Title: BRF2 – Transcription factor IIIB 50 kDa subunit, Homo sapiens [Q9HAW0]

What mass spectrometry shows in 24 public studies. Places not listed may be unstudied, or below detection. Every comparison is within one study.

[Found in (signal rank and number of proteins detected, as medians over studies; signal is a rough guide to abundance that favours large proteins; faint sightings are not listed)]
  KCNR cells	#4700 of 8700 (1 study)
  MAST109 cells	#4900 of 8700 (1 study)
  SH-SY5Y cells	#5100 of 8700 (1 study)
  Mast97 cells	#5200 of 8700 (1 study)
  K562 cells	#5200 of 7900 (2 studies, 4500 to 5900)
  SEM cells	#5300 of 8100 (1 study)

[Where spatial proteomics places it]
  mitochondrion (UniProt gives nucleus)	NCI-H1568 cells
  nucleus/chromatin	U2OS cells
  nucleosol	MCF7 cells

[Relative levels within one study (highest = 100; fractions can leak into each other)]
  HCC1569 cells 100, BT-549 cells 82, HCC1187 cells 61, LCC2 cells 54, down to HCC70 cells 29
  HCC1419 cells 100, HCC38 cells 90, T47D cells 68, MDA-MB-157 cells 65, down to MCF7 cells 46

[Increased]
  human Calu-3 lung adenocarcinoma cells | alpha variant SARS-CoV-2 (7 days) vs not infected | 1.4× (n=3)
  human HCT116 cells with auxin-inducible degron-tagged UPF1 | auxin-induced UPF1 depletion (6 h) vs DMSO | 3.2× (n=4)
  human HCT116 cells with auxin-inducible degron-tagged UPF1 | auxin-induced UPF1 depletion (12 h) vs DMSO | 4.7× (n=3)
  human HCT116 cells with auxin-inducible degron-tagged UPF1 | auxin-induced UPF1 depletion (15 h) vs DMSO | 4.7× (n=5)
  human HCT116 cells with auxin-inducible degron-tagged UPF1 | auxin-induced UPF1 depletion (18 h) vs DMSO | 5.6× (n=5)
  human HCT116 cells with auxin-inducible degron-tagged UPF1 | auxin-induced UPF1 depletion (24 h) vs DMSO | 7× (n=4)
  human HEK293T cells | chronic heat stress 39 °C for 4 days vs 37 °C, Hsp90α knockout | 1.7× (n=3)
  human HT-1080 fibrosarcoma cells | elesclomol with CuCl2 vs vehicle (DMSO) | 3.6× (n=3)
  human IMR90 lung fibroblasts | replicative senescent vs proliferative cells | 1.7× (n=4)
  human IMR90 lung fibroblasts | 8 uM Bortezomib (4 h) vs untreated, proliferative cells | 3.1× (n=4)
  human IMR90 lung fibroblasts | 8 uM Bortezomib (4 h) vs untreated, senescent cells | 3.2× (n=4)
  human iPSC-derived cells carrying doxycycline-inducible NGN2, cultured feeder-free | day 14 of neuronal induction vs undifferentiated iPSCs | 1.6× (n=3)
  human JMSU1 bladder cancer cells | erdafitinib-resistant vs parental | 1.7× (n=3)
  early-stage non-small cell lung cancer tumours | large cell neuroendocrine carcinoma vs adenocarcinoma | 1.6× (n=10)
  human OPM2 multiple myeloma cells | 100 nM carfilzomib (4 h) vs DMSO | 1.4× (n=3)
  human OPM2 multiple myeloma cells | 3 nM carfilzomib (16 h) vs DMSO | 2.3× (n=3)

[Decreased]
  surgically resected breast tissue from patients with triple-negative breast cancer | triple-negative breast tumor vs matched adjacent non-tumor tissue | 4.1× (n=9)
  cultured human cells (FamC set) | Torin vs DMSO | 1.4× (n=4)
  human iPSC-derived cells carrying doxycycline-inducible NGN2, cultured feeder-free | day 7 of neuronal induction vs undifferentiated iPSCs | quantified only in iPSC (n=3)
  human NCI-H660 cells | compound T (48 h) vs DMSO | 2× (n=3)

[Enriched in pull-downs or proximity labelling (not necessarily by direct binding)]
  anti-FLAG pull-downs from human Huh7 cells expressing FLAG-tagged dengue virus envelope protein | wild-type envelope pull-down vs control pull-down | quantified only in Huh7 WT E (n=3)
  anti-FLAG pull-downs from human Huh7 cells expressing FLAG-tagged dengue virus envelope protein | E273T envelope pull-down vs control pull-down | quantified only in Huh7 E273T (n=3)

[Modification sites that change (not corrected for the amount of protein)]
  S353 phosphorylation (Q9HAW0): human cardiac myocytes (HCM) in culture | 10% serum (10 min) vs untreated | 2.3× lower (n=4)
  S353 phosphorylation (Q9HAW0): human RPE-1 retinal pigment epithelial cells | kinase-dead DYRK1A(K188R)-SFB vs wild-type DYRK1A-SFB overexpression | 1.5× lower (n=4)
  S385 phosphorylation (Q9HAW0): human MM.1S multiple myeloma cells | z-VAD-FMK added to carfilzomib vs carfilzomib alone | 2.5× lower (n=3)